# Danio rerio EWS RNA-binding protein 1a (EWSR1)

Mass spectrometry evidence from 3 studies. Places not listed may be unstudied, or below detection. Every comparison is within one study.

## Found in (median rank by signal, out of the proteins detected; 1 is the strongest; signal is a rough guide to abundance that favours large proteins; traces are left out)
• embryo: #530 of 7700 (1 study)
• larva: #990 of 6000 (1 study)
• liver: #3300 of 5200 (1 study)